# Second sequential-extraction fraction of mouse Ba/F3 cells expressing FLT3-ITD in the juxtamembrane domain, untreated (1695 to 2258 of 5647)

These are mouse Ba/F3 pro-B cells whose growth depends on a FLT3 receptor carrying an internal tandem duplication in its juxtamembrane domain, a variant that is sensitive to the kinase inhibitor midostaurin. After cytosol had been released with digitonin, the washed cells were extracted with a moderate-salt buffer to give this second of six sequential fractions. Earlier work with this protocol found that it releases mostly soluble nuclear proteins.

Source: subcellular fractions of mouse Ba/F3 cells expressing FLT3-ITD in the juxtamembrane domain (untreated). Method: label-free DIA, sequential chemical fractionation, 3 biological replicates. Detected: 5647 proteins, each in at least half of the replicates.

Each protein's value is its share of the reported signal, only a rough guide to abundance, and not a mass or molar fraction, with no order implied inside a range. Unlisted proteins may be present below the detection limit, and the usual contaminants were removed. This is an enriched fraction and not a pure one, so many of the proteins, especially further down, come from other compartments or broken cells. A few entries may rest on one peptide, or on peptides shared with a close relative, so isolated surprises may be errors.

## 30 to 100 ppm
- 1700037H04Rik
- 2010005H15Rik
- 2310022A10Rik
- 3110082I17Rik
- A430005L14Rik (RIKEN cDNA A430005L14 gene)
- Aamp
- Abhd12 (Lysophosphatidylserine lipase ABHD12)
- Acaa2 (3-ketoacyl-CoA thiolase, mitochondrial)
- Acadm (Medium-chain specific acyl-CoA dehydrogenase, mitochondrial)
- Acads (Short-chain specific acyl-CoA dehydrogenase, mitochondrial)
- Actr10 (Actin-related protein 10)
- Acyp1 (Acylphosphatase-1)
- Ago2 (Protein argonaute-2)
- Ahcyl1 (S-adenosylhomocysteine hydrolase-like protein 1)
- Aimp2 (Aminoacyl tRNA synthase complex-interacting multifunctional protein 2)
- Akap1 (A-kinase anchor protein 1, mitochondrial)
- Aldh9a1 (4-trimethylaminobutyraldehyde dehydrogenase)
- Anxa4 (Annexin A4)
- Anxa7 (Annexin A7)
- Ap2a2 (AP-2 complex subunit alpha-2)
- Ap3b1 (AP-3 complex subunit beta-1)
- Aprt (Adenine phosphoribosyltransferase)
- Arf4 (ADP-ribosylation factor 4)
- Arhgap26 (Rho GTPase-activating protein 26)
- Arid1b (AT-rich interactive domain-containing protein 1B)
- Arid2 (AT-rich interactive domain-containing protein 2)
- Arid4b (AT-rich interactive domain-containing protein 4B)
- Arih1 (E3 ubiquitin-protein ligase ARIH1)
- Arl3 (ADP-ribosylation factor-like protein 3)
- Armc1 (Armadillo repeat-containing protein 1)
- Arpp19 (cAMP-regulated phosphoprotein 19)
- Arrb1 (Beta-arrestin-1)
- Arrdc1 (Arrestin domain-containing protein 1)
- Asah1 (Acid ceramidase)
- Asf1b (Histone chaperone ASF1B)
- Asns (Asparagine synthetase [glutamine-hydrolyzing])
- Asxl1 (Polycomb group protein ASXL1)
- Atf1 (Cyclic AMP-dependent transcription factor ATF-1)
- Atp6v0d1 (V-type proton ATPase subunit d 1)
- Atp6v1b2 (V-type proton ATPase subunit B, brain isoform)
- Atxn2 (Ataxin-2)
- Aurka (Aurora kinase A)
- Bag2 (BAG family molecular chaperone regulator 2)
- Bag6 (Large proline-rich protein BAG6)
- Bard1 (BRCA1-associated RING domain protein 1)
- Bax (Apoptosis regulator BAX)
- Baz1b (Tyrosine-protein kinase BAZ1B)
- Bbx (HMG box transcription factor BBX)
- Bcl7b (B-cell CLL/lymphoma 7 protein family member B)
- Bicd2 (Protein bicaudal D homolog 2)
- Blmh (Bleomycin hydrolase)
- Bmp2k (BMP-2-inducible protein kinase)
- Bola1 (BolA-like protein 1)
- Bola2 (BolA-like protein 2)
- Bop1 (Ribosome biogenesis protein BOP1)
- Bptf
- Brca1 (Breast cancer type 1 susceptibility protein homolog)
- Brcc3 (Lys-63-specific deubiquitinase BRCC36)
- Brd7 (Bromodomain-containing protein 7)
- Brms1 (Breast cancer metastasis-suppressor 1 homolog)
- Cad (Multifunctional protein CAD)
- Carmil1 (F-actin-uncapping protein LRRC16A)
- Carnmt1 (Carnosine N-methyltransferase)
- Cars
- Casp6 (Caspase-6)
- Cbll1 (E3 ubiquitin-protein ligase Hakai)
- Cbx4 (E3 SUMO-protein ligase CBX4)
- Cc2d1b (Coiled-coil and C2 domain-containing protein 1B)
- Ccdc25 (Coiled-coil domain-containing protein 25)
- Ccdc43 (Coiled-coil domain-containing protein 43)
- Ccdc50 (Coiled-coil domain-containing protein 50)
- Ccdc58
- Ccnb2 (G2/mitotic-specific cyclin-B2)
- Ccnt1 (Cyclin-T1)
- Cdc20 (Cell division cycle protein 20 homolog)
- Cdk7 (Cyclin-dependent kinase 7)
- Cdkn2aipnl (CDKN2AIP N-terminal-like protein)
- Cep170 (Centrosomal protein of 170 kDa)
- Cetn2 (Centrin-2)
- Cfap20 (Cilia- and flagella-associated protein 20)
- Cfdp1 (Craniofacial development protein 1)
- Cfp (Properdin)
- Chd1 (Chromodomain-helicase-DNA-binding protein 1)
- Chmp5 (Charged multivesicular body protein 5)
- Chrac1 (Chromatin accessibility complex protein 1)
- Ciz1
- Clasp1 (CLIP-associating protein 1)
- Clasp2 (CLIP-associating protein 2)
- Clic4 (Chloride intracellular channel protein 4)
- Clns1a (Methylosome subunit pICln)
- Clpp (ATP-dependent Clp protease proteolytic subunit, mitochondrial)
- Cmpk1 (UMP-CMP kinase)
- Cmss1 (Protein CMSS1)
- Cmtm7 (CKLF-like MARVEL transmembrane domain-containing protein 7)
- Cndp2 (Cytosolic non-specific dipeptidase)
- Cnn2 (Calponin-2)
- Cnot7 (CCR4-NOT transcription complex subunit 7)
- Cnot9 (CCR4-NOT transcription complex subunit 9)
- Cnpy2 (Protein canopy homolog 2)
- Cog1 (Conserved oligomeric Golgi complex subunit 1)
- Cog4 (Conserved oligomeric Golgi complex subunit 4)
- Cog5 (Conserved oligomeric Golgi complex subunit 5)
- Commd6 (COMM domain-containing protein 6)
- Cops7a (COP9 signalosome complex subunit 7a)
- Coro7 (Coronin-7)
- Creg1 (Protein CREG1)
- Cript (Cysteine-rich PDZ-binding protein)
- Crkl (Crk-like protein)
- Ctcf (Transcriptional repressor CTCF)
- Ctnna1 (Catenin alpha-1)
- Cul2 (Cullin-2)
- Cul9 (Cullin-9)
- Daxx (Death domain-associated protein 6)
- Dbnl (Drebrin-like protein)
- Ddb2 (DNA damage-binding protein 2)
- Ddx18 (ATP-dependent RNA helicase DDX18)
- Ddx41 (Probable ATP-dependent RNA helicase DDX41)
- Ddx49 (Probable ATP-dependent RNA helicase DDX49)
- Dffa (DNA fragmentation factor subunit alpha)
- Dhfr (Dihydrofolate reductase)
- Dhx36 (ATP-dependent DNA/RNA helicase DHX36)
- Dhx37
- Dhx38
- Dhx8 (ATP-dependent RNA helicase DHX8)
- Diaph1 (Protein diaphanous homolog 1)
- Diaph2 (Protein diaphanous homolog 2)
- Diexf
- Dip2b (Disco-interacting protein 2 homolog B)
- Dlat (Dihydrolipoyllysine-residue acetyltransferase component of pyruvate dehydrogenase complex, mitochondrial)
- Dmxl1 (DmX-like protein 1)
- Dna2 (DNA replication ATP-dependent helicase/nuclease DNA2)
- Dnajc10 (DnaJ homolog subfamily C member 10)
- Dnajc21 (DnaJ homolog subfamily C member 21)
- Dnajc7 (DnaJ homolog subfamily C member 7)
- Dnmt3a (DNA (cytosine-5)-methyltransferase 3A)
- Dnttip2 (Deoxynucleotidyltransferase terminal-interacting protein 2)
- Dock11 (Dedicator of cytokinesis protein 11)
- Dscr3
- Dsn1 (Kinetochore-associated protein DSN1 homolog)
- Dtd2 (D-aminoacyl-tRNA deacylase 2)
- Eci1 (Enoyl-CoA delta isomerase 1, mitochondrial)
- Edc3 (Enhancer of mRNA-decapping protein 3)
- EEF1AKNMT
- Efhd2 (EF-hand domain-containing protein D2)
- Efl1 (Elongation factor-like GTPase 1)
- Eif1ax (Eukaryotic translation initiation factor 1A, X-chromosomal)
- Eif2ak2 (Interferon-induced, double-stranded RNA-activated protein kinase)
- Eif2b3
- Eif2b4 (Translation initiation factor eIF2B subunit delta)
- Eif2b5 (Translation initiation factor eIF2B subunit epsilon)
- Eif4g3 (Eukaryotic translation initiation factor 4 gamma 3)
- Elf4 (ETS-related transcription factor Elf-4)
- Elmo2 (Engulfment and cell motility protein 2)
- Elmsan1
- Eloa (Elongin-A)
- Elof1 (Transcription elongation factor 1 homolog)
- Ercc4 (DNA repair endonuclease XPF)
- Esf1 (ESF1 homolog)
- Exoc1 (Exocyst complex component 1)
- Exoc2 (Exocyst complex component 2)
- Exoc3 (Exocyst complex component 3)
- Exoc5 (Exocyst complex component 5)
- Exosc1 (Exosome complex component CSL4)
- Exosc5 (Exosome complex component RRP46)
- Exosc6 (Exosome complex component MTR3)
- Exosc7 (Exosome complex exonuclease RRP42)
- FAM120A (Constitutive coactivator of PPAR-gamma-like protein 1)
- Fam133b (Protein FAM133B)
- Fbxl19 (F-box/LRR-repeat protein 19)
- Fbxo38 (F-box only protein 38)
- Fkbp5 (Peptidyl-prolyl cis-trans isomerase FKBP5)
- Flii (Protein flightless-1 homolog)
- Fmnl1 (Formin-like protein 1)
- Fosl2 (Fos-related antigen 2)
- Foxk2 (Forkhead box protein K2)
- Ftsj3 (pre-rRNA 2'-O-ribose RNA methyltransferase FTSJ3)
- G6pdx (Glucose-6-phosphate 1-dehydrogenase X)
- Gata1 (Erythroid transcription factor)
- Gcc1 (GRIP and coiled-coil domain-containing protein 1)
- Gclm (Glutamate--cysteine ligase regulatory subunit)
- Gfi1b (Zinc finger protein Gfi-1b)
- Gfm1 (Elongation factor G, mitochondrial)
- Ggh (Gamma-glutamyl hydrolase)
- Gigyf2 (GRB10-interacting GYF protein 2)
- Glb1 (Beta-galactosidase)
- Glo1 (Lactoylglutathione lyase)
- Glod4 (Glyoxalase domain-containing protein 4)
- Glrx (Glutaredoxin-1)
- Glrx3 (Glutaredoxin-3)
- Gls (Glutaminase kidney isoform, mitochondrial)
- Glyr1 (Cytokine-like nuclear factor N-PAC)
- Gmeb1 (Glucocorticoid modulatory element-binding protein 1)
- Gmeb2 (Glucocorticoid modulatory element-binding protein 2)
- Gmfb (Glia maturation factor beta)
- Gnai3 (Guanine nucleotide-binding protein G(i) subunit alpha-3)
- Gnas
- Gnb1 (Guanine nucleotide-binding protein G(I)/G(S)/G(T) subunit beta-1)
- Gnl2 (Nucleolar GTP-binding protein 2)
- Gnl3l (Guanine nucleotide-binding protein-like 3-like protein)
- Golga4 (Golgin subfamily A member 4)
- Golph3 (Golgi phosphoprotein 3)
- Gopc (Golgi-associated PDZ and coiled-coil motif-containing protein)
- Got1 (Aspartate aminotransferase, cytoplasmic)
- Gpatch11 (G patch domain-containing protein 11)
- Grhpr (Glyoxylate reductase/hydroxypyruvate reductase)
- Grpel1 (GrpE protein homolog 1, mitochondrial)
- Gsk3a (Glycogen synthase kinase-3 alpha)
- Gsk3b (Glycogen synthase kinase-3 beta)
- Gstp1 (Glutathione S-transferase P 1)
- Gtf2a1 (Transcription initiation factor IIA subunit 1)
- Gtf2h1 (General transcription factor IIH subunit 1)
- Gtf2h2 (General transcription factor IIH subunit 2)
- Gtf3c2 (General transcription factor 3C polypeptide 2)
- Gtf3c5 (General transcription factor 3C polypeptide 5)
- Gtse1 (G2 and S phase-expressed protein 1)
- Gys1 (Glycogen [starch] synthase, muscle)
- Hadha (Trifunctional enzyme subunit alpha, mitochondrial)
- Hbs1l (HBS1-like protein)
- Hcfc2 (Host cell factor 2)
- Hdac3 (Histone deacetylase 3)
- Hexim1 (Protein HEXIM1)
- Hira (Protein HIRA)
- Hmg20b (SWI/SNF-related matrix-associated actin-dependent regulator of chromatin subfamily E member 1-related)
- Hnrnpa3 (Heterogeneous nuclear ribonucleoprotein A3)
- Hspa13 (Heat shock 70 kDa protein 13)
- Hspa4l (Heat shock 70 kDa protein 4L)
- Htra2 (Serine protease HTRA2, mitochondrial)
- Huwe1 (E3 ubiquitin-protein ligase HUWE1)
- Idh3g (Isocitrate dehydrogenase [NAD] subunit gamma 1, mitochondrial)
- Igfbp4 (Insulin-like growth factor-binding protein 4)
- Immp1l (Mitochondrial inner membrane protease subunit 1)
- Imp3 (U3 small nucleolar ribonucleoprotein protein IMP3)
- Impa1 (Inositol monophosphatase 1)
- Ipo4 (Importin-4)
- Itch (E3 ubiquitin-protein ligase Itchy)
- Itgb1 (Integrin beta-1)
- Itpr2 (Inositol 1,4,5-trisphosphate-gated calcium channel ITPR2)
- Jak1 (Tyrosine-protein kinase JAK1)
- Jmjd1c (Probable JmjC domain-containing histone demethylation protein 2C)
- Jpt2 (Jupiter microtubule associated homolog 2)
- Kdm3b (Lysine-specific demethylase 3B)
- Kdm5b (Lysine-specific demethylase 5B)
- Khdc4 (KH homology domain-containing protein 4)
- Klf13 (Krueppel-like factor 13)
- Kmt2c (Histone-lysine N-methyltransferase 2C)
- Kti12 (Protein KTI12 homolog)
- Lamp1 (Lysosome-associated membrane glycoprotein 1)
- Lamtor5 (Ragulator complex protein LAMTOR5)
- Lap3 (Cytosol aminopeptidase)
- Larp4 (La-related protein 4)
- Larp4b (La-related protein 4B)
- Larp7 (La-related protein 7)
- Las1l (Ribosomal biogenesis protein LAS1L)
- Ldb1 (LIM domain-binding protein 1)
- Limk2 (LIM domain kinase 2)
- Lin7c (Protein lin-7 homolog C)
- Lin9 (Protein lin-9 homolog)
- Lnpep (Leucyl-cystinyl aminopeptidase)
- Lonp1 (Lon protease homolog, mitochondrial)
- Lpxn (Leupaxin)
- Lrch1 (Leucine-rich repeat and calponin homology domain-containing protein 1)
- Lrpprc (Leucine-rich PPR motif-containing protein, mitochondrial)
- Lsm1 (U6 snRNA-associated Sm-like protein LSm1)
- Mapk3 (Mitogen-activated protein kinase 3)
- Marf1 (Meiosis regulator and mRNA stability factor 1)
- Mdc1 (Mediator of DNA damage checkpoint protein 1)
- Meaf6 (Chromatin modification-related protein MEAF6)
- Med11 (Mediator of RNA polymerase II transcription subunit 11)
- Med12 (Mediator of RNA polymerase II transcription subunit 12)
- Med18 (Mediator of RNA polymerase II transcription subunit 18)
- Med20 (Mediator of RNA polymerase II transcription subunit 20)
- Med6 (Mediator of RNA polymerase II transcription subunit 6)
- Med9 (Mediator of RNA polymerase II transcription subunit 9)
- Memo1 (Protein MEMO1)
- Men1 (Menin)
- Mepce (7SK snRNA methylphosphate capping enzyme)
- Mettl14 (N(6)-adenosine-methyltransferase non-catalytic subunit METTL14)
- Mga (MAX gene-associated protein)
- Micall2 (MICAL-like protein 2)
- Mlh1 (DNA mismatch repair protein Mlh1)
- Mlkl (Mixed lineage kinase domain-like protein)
- Mllt1
- Mpg (DNA-3-methyladenine glycosylase)
- Mthfd2 (Bifunctional methylenetetrahydrofolate dehydrogenase/cyclohydrolase, mitochondrial)
- Mtmr6 (Phosphatidylinositol-3,5-bisphosphate 3-phosphatase MTMR6)
- Muc13 (Mucin-13)
- Mvd (Diphosphomevalonate decarboxylase)
- Mycbp (c-Myc-binding protein)
- Mydgf (Myeloid-derived growth factor)
- Myo5a (Unconventional myosin-Va)
- Mysm1 (Deubiquitinase MYSM1)
- Mzt2 (Mitotic-spindle organizing protein 2)
- Naa40 (N-alpha-acetyltransferase 40)
- Nab1 (NGFI-A-binding protein 1)
- Nampt (Nicotinamide phosphoribosyltransferase)
- Napg (Gamma-soluble NSF attachment protein)
- Napsa (Napsin-A)
- Nat10 (RNA cytidine acetyltransferase)
- Ncbp3 (Nuclear cap-binding protein subunit 3)
- Ncf4 (Neutrophil cytosol factor 4)
- Ncoa5 (Nuclear receptor coactivator 5)
- Ndufaf7 (Protein arginine methyltransferase NDUFAF7, mitochondrial)
- Necap1 (Adaptin ear-binding coat-associated protein 1)
- Nedd1 (Protein NEDD1)
- Nemf (Ribosome quality control complex subunit NEMF)
- Nfatc1 (Nuclear factor of activated T-cells, cytoplasmic 1)
- Nfatc2ip (NFATC2-interacting protein)
- Nip7 (60S ribosome subunit biogenesis protein NIP7 homolog)
- Nipbl (Nipped-B-like protein)
- Nkiras2 (NF-kappa-B inhibitor-interacting Ras-like protein 2)
- Nmi (N-myc-interactor)
- Nmt2 (Glycylpeptide N-tetradecanoyltransferase 2)
- Nop53 (Ribosome biogenesis protein NOP53)
- Nr2c2 (Nuclear receptor subfamily 2 group C member 2)
- Nsd2 (Histone-lysine N-methyltransferase NSD2)
- Nsl1 (Kinetochore-associated protein NSL1 homolog)
- Nsmce1 (Non-structural maintenance of chromosomes element 1 homolog)
- Nsmce3 (Non-structural maintenance of chromosomes element 3 homolog)
- Nsmce4a
- Nsrp1 (Nuclear speckle splicing regulatory protein 1)
- Nsun5 (28S rRNA (cytosine-C(5))-methyltransferase)
- Nufip2 (FMR1-interacting protein NUFIP2)
- Numb (Protein numb homolog)
- Nup214 (Nuclear pore complex protein Nup214)
- Nup62 (Nuclear pore glycoprotein p62)
- Nup98 (Nuclear pore complex protein Nup98-Nup96)
- Ogdh (2-oxoglutarate dehydrogenase complex component E1)
- Ogg1 (N-glycosylase/DNA lyase)
- Orc1 (Origin recognition complex subunit 1)
- Otub1 (Ubiquitin thioesterase OTUB1)
- Otud4 (OTU domain-containing protein 4)
- Otud6b (Deubiquitinase OTUD6B)
- Papolg (Poly(A) polymerase gamma)
- Parg (Poly(ADP-ribose) glycohydrolase)
- Parp2 (Poly [ADP-ribose] polymerase 2)
- Parp3 (Protein mono-ADP-ribosyltransferase PARP3)
- Pbdc1 (Protein PBDC1)
- Pcgf5 (Polycomb group RING finger protein 5)
- Pcid2 (PCI domain-containing protein 2)
- Pcif1 (mRNA (2'-O-methyladenosine-N(6)-)-methyltransferase)
- Pck2 (Phosphoenolpyruvate carboxykinase [GTP], mitochondrial)
- Pcmt1 (Protein-L-isoaspartate(D-aspartate) O-methyltransferase)
- Pdhb (Pyruvate dehydrogenase E1 component subunit beta, mitochondrial)
- Pes1 (Pescadillo homolog)
- Pex19 (Peroxisomal biogenesis factor 19)
- Pfas (Phosphoribosylformylglycinamidine synthase)
- Pfdn1 (Prefoldin subunit 1)
- Pfdn4
- Pgp (Glycerol-3-phosphate phosphatase)
- Phc2 (Polyhomeotic-like protein 2)
- Phf3
- Pias2 (E3 SUMO-protein ligase PIAS2)
- Pias4 (E3 SUMO-protein ligase PIAS4)
- Pik3cd (Phosphatidylinositol 4,5-bisphosphate 3-kinase catalytic subunit delta isoform)
- Pik3cg (Phosphatidylinositol 4,5-bisphosphate 3-kinase catalytic subunit gamma isoform)
- Pip4k2a (Phosphatidylinositol 5-phosphate 4-kinase type-2 alpha)
- Pitrm1 (Presequence protease, mitochondrial)
- Pla2g4a (Cytosolic phospholipase A2)
- Pld3 (5'-3' exonuclease PLD3)
- Plod1 (Procollagen-lysine,2-oxoglutarate 5-dioxygenase 1)
- Plod3 (Multifunctional procollagen lysine hydroxylase and glycosyltransferase LH3)
- Plp2 (Proteolipid protein 2)
- Plpbp (Pyridoxal phosphate homeostasis protein)
- Pmf1 (Polyamine-modulated factor 1)
- Pmpcb (Mitochondrial-processing peptidase subunit beta)
- Pms2 (Mismatch repair endonuclease PMS2)
- Pnisr (Arginine/serine-rich protein PNISR)
- Pogz (Pogo transposable element with ZNF domain)
- Pol
- Pola1 (DNA polymerase alpha catalytic subunit)
- Pola2 (DNA polymerase alpha subunit B)
- Pole3 (DNA polymerase epsilon subunit 3)
- Pole4 (DNA polymerase epsilon subunit 4)
- Polr2a (DNA-directed RNA polymerase II subunit RPB1)
- Polr2g (DNA-directed RNA polymerase II subunit RPB7)
- Pom121 (Nuclear envelope pore membrane protein POM 121)
- Ppat (Amidophosphoribosyltransferase)
- Ppif (Peptidyl-prolyl cis-trans isomerase F, mitochondrial)
- Ppil3 (Peptidyl-prolyl cis-trans isomerase-like 3)
- Ppm1g (Protein phosphatase 1G)
- Ppme1 (Protein phosphatase methylesterase 1)
- Ppp1r12c (Protein phosphatase 1 regulatory subunit 12C)
- Ppp1r18 (Phostensin)
- Ppp1r7 (Protein phosphatase 1 regulatory subunit 7)
- Ppp2r1b (Serine/threonine-protein phosphatase 2A 65 kDa regulatory subunit A beta isoform)
- Ppp4c (Serine/threonine-protein phosphatase 4 catalytic subunit)
- Prep (Prolyl endopeptidase)
- Prim1 (DNA primase small subunit)
- Prim2 (DNA primase large subunit)
- Prkar1a (cAMP-dependent protein kinase type I-alpha regulatory subunit)
- Prkar2a (cAMP-dependent protein kinase type II-alpha regulatory subunit)
- Prkrip1 (PRKR-interacting protein 1)
- Psmb8 (Proteasome subunit beta type-8)
- Psmd12 (26S proteasome non-ATPase regulatory subunit 12)
- Psmd2 (26S proteasome non-ATPase regulatory subunit 2)
- Psmd3 (26S proteasome non-ATPase regulatory subunit 3)
- Psmd8 (26S proteasome non-ATPase regulatory subunit 8)
- Ptpn12 (Tyrosine-protein phosphatase non-receptor type 12)
- Pwp2 (Periodic tryptophan protein 2 homolog)
- Pwwp3a (PWWP domain-containing DNA repair factor 3A)
- Rab21 (Ras-related protein Rab-21)
- Rab33b (Ras-related protein Rab-33B)
- Rab5a (Ras-related protein Rab-5A)
- Rab8b (Ras-related protein Rab-8B)
- Rac2 (Ras-related C3 botulinum toxin substrate 2)
- Rad18 (E3 ubiquitin-protein ligase RAD18)
- Ralgapa2 (Ral GTPase-activating protein subunit alpha-2)
- Ranbp2 (E3 SUMO-protein ligase RanBP2)
- Ranbp3 (Ran-binding protein 3)
- Rb1 (Retinoblastoma-associated protein)
- Rbmx (RNA-binding motif protein, X chromosome)
- Rbx1 (E3 ubiquitin-protein ligase RBX1)
- Rcn1 (Reticulocalbin-1)
- Rcor2 (REST corepressor 2)
- Recql5 (ATP-dependent DNA helicase Q5)
- Rfx1 (MHC class II regulatory factor RFX1)
- Rfxap (Regulatory factor X-associated protein)
- Rhoa (Transforming protein RhoA)
- Rida (2-iminobutanoate/2-iminopropanoate deaminase)
- Rin3 (Ras and Rab interactor 3)
- Rlim (E3 ubiquitin-protein ligase RLIM)
- Rnaseh1 (Ribonuclease H1)
- Rnf126 (E3 ubiquitin-protein ligase RNF126)
- Rnf220 (E3 ubiquitin-protein ligase Rnf220)
- Rnh1 (Ribonuclease inhibitor)
- Rock1 (Rho-associated protein kinase 1)
- Rpap3 (RNA polymerase II-associated protein 3)
- Rpl37 (Large ribosomal subunit protein eL37)
- Rpn1 (Dolichyl-diphosphooligosaccharide--protein glycosyltransferase subunit 1)
- Rps6ka1 (Ribosomal protein S6 kinase alpha-1)
- Rps6ka4 (Ribosomal protein S6 kinase alpha-4)
- Rrm1 (Ribonucleoside-diphosphate reductase large subunit)
- Rrp9 (U3 small nucleolar RNA-interacting protein 2)
- Rsbn1 (Lysine-specific demethylase 9)
- Rtf1 (RNA polymerase-associated protein RTF1 homolog)
- Runx2 (Runt-related transcription factor 2)
- Rwdd2b (RWD domain-containing protein 2B)
- S100a4 (Protein S100-A4)
- S100a8 (Protein S100-A8)
- Sae1 (SUMO-activating enzyme subunit 1)
- Sap130 (Histone deacetylase complex subunit SAP130)
- Sap30 (Histone deacetylase complex subunit SAP30)
- Sart3 (Spliceosome associated factor 3, U4/U6 recycling protein)
- Scyl1 (N-terminal kinase-like protein)
- Sdad1 (Protein SDA1 homolog)
- Sec22b (Vesicle-trafficking protein SEC22b)
- Sec24d
- Seh1l (Nucleoporin SEH1)
- Selenbp1 (Methanethiol oxidase)
- Serf2 (Small EDRK-rich factor 2)
- Serpinf1 (Pigment epithelium-derived factor)
- Sfswap (Splicing factor, suppressor of white-apricot homolog)
- Sgf29 (SAGA-associated factor 29)
- Sgta (Small glutamine-rich tetratricopeptide repeat-containing protein alpha)
- Sh3bgrl3 (SH3 domain-binding glutamic acid-rich-like protein 3)
- Shprh (E3 ubiquitin-protein ligase SHPRH)
- Sirt6 (NAD-dependent protein deacylase sirtuin-6)
- Ska3 (SKA complex subunit 3)
- Slbp (Histone RNA hairpin-binding protein)
- Slc16a1 (Monocarboxylate transporter 1)
- Slc39a8 (Metal cation symporter ZIP8)
- Slk (STE20-like serine/threonine-protein kinase)
- Slu7 (Pre-mRNA-splicing factor SLU7)
- Smarcad1 (SWI/SNF-related matrix-associated actin-dependent regulator of chromatin subfamily A containing DEAD/H box 1)
- Smarcal1 (SWI/SNF-related matrix-associated actin-dependent regulator of chromatin subfamily A-like protein 1)
- Smc6 (Structural maintenance of chromosomes protein 6)
- Snx17 (Sorting nexin-17)
- Sorbs1 (Sorbin and SH3 domain-containing protein 1)
- Sox6 (Transcription factor SOX-6)
- Spats2 (Spermatogenesis-associated serine-rich protein 2)
- Spc24 (Kinetochore protein Spc24)
- Spn (Leukosialin)
- Spout1 (28S rRNA (uridine-N(3))-methyltransferase)
- Spr (Sepiapterin reductase)
- Spty2d1 (Protein SPT2 homolog)
- Srbd1 (S1 RNA-binding domain-containing protein 1)
- Sri (Sorcin)
- Srpk1 (SRSF protein kinase 1)
- Ssr1 (Translocon-associated protein subunit alpha)
- Stub1 (E3 ubiquitin-protein ligase CHIP)
- Stx7 (Syntaxin-7)
- Suds3 (Sin3 histone deacetylase corepressor complex component SDS3)
- Supt5h (Transcription elongation factor SPT5)
- Supt7l (STAGA complex 65 subunit gamma)
- Syf2 (Pre-mRNA-splicing factor SYF2)
- Syne3 (Nesprin-3)
- Syt4 (Synaptotagmin-4)
- Tada3 (Transcriptional adapter 3)
- Taf6 (Transcription initiation factor TFIID subunit 6)
- Taf9 (Transcription initiation factor TFIID subunit 9)
- Tagln3 (Transgelin-3)
- Tal1 (T-cell acute lymphocytic leukemia protein 1 homolog)
- Taok1 (Serine/threonine-protein kinase TAO1)
- Taok2 (Serine/threonine-protein kinase TAO2)
- Tap2 (Antigen peptide transporter 2)
- Tbca (Tubulin-specific chaperone A)
- Tbl1xr1 (F-box-like/WD repeat-containing protein TBL1XR1)
- Terf2 (Telomeric repeat-binding factor 2)
- Terf2ip (Telomeric repeat-binding factor 2-interacting protein 1)
- Tes (Testin)
- Tfdp1 (Transcription factor Dp-1)
- Tia1 (Cytotoxic granule associated RNA binding protein TIA1)
- Tm9sf2 (Transmembrane 9 superfamily member 2)
- Tma16 (Translation machinery-associated protein 16)
- Tmed2 (Transmembrane emp24 domain-containing protein 2)
- Tmed7
- Tmem161b (Transmembrane protein 161B)
- Tnpo3 (Transportin-3)
- Trappc1 (Trafficking protein particle complex subunit 1)
- Trim24 (Transcription intermediary factor 1-alpha)
- Tsn (Translin)
- Tsr2 (Pre-rRNA-processing protein TSR2 homolog)
- Ttc1 (Tetratricopeptide repeat protein 1)
- Ttc28 (Tetratricopeptide repeat protein 28)
- Ttf2 (Transcription termination factor 2)
- Ttn (Titin)
- Txnip (Thioredoxin-interacting protein)
- Uba2 (SUMO-activating enzyme subunit 2)
- Ube2c (Ubiquitin-conjugating enzyme E2 C)
- Ubqln2 (Ubiquilin-2)
- Ubxn7 (UBX domain-containing protein 7)
- Uchl3 (Ubiquitin carboxyl-terminal hydrolase isozyme L3)
- Uggt1 (UDP-glucose:glycoprotein glucosyltransferase 1)
- Uhrf1bp1l
- Umps (Uridine 5'-monophosphate synthase)
- Unc13d (Protein unc-13 homolog D)
- Usf2 (Upstream stimulatory factor 2)
- Usp3 (Ubiquitin carboxyl-terminal hydrolase 3)
- Utp3 (Something about silencing protein 10)
- Utp4 (U3 small nucleolar RNA-associated protein 4 homolog)
- Uxt (Protein UXT)
- Vamp5 (Vesicle-associated membrane protein 5)
- Virma (Protein virilizer homolog)
- Vps13c (Intermembrane lipid transfer protein VPS13C)
- Vps16 (Vacuolar protein sorting-associated protein 16 homolog)
- Vps18 (Vacuolar protein sorting-associated protein 18 homolog)
- Vps33a (Vacuolar protein sorting-associated protein 33A)
- Vps41 (Vacuolar protein sorting-associated protein 41 homolog)
- Vps45 (Vacuolar protein sorting-associated protein 45)
- Wdr11 (WD repeat-containing protein 11)
- Wdr18 (WD repeat-containing protein 18)
- Wdr36
- Wdr37 (WD repeat-containing protein 37)
- Wdr43 (WD repeat-containing protein 43)
- Wdr70 (WD repeat-containing protein 70)
- Wdr74 (WD repeat-containing protein 74)
- Wdr76 (WD repeat-containing protein 76)
- Wdr83 (WD repeat domain-containing protein 83)
- Wdr89 (WD repeat-containing protein 89)
- Xpot (Exportin-T)
- Xrcc5 (X-ray repair cross-complementing protein 5)
- Xrn1 (5'-3' exoribonuclease 1)
- Yaf2 (YY1-associated factor 2)
- Yju2 (Splicing factor YJU2)
- Ythdc1 (YTH domain-containing protein 1)
- Zc3h14 (Zinc finger CCCH domain-containing protein 14)
- Zeb1 (Zinc finger E-box-binding homeobox 1)
- Zfp217
- Zfp292 (Zinc finger protein 292)
- Zfr (Zinc finger RNA-binding protein)
- Zkscan3 (Zinc finger protein with KRAB and SCAN domains 3)
- Zmym2 (Zinc finger MYM-type protein 2)
- Znf148 (Zinc finger protein 148)
- Znf622 (Cytoplasmic 60S subunit biogenesis factor ZNF622)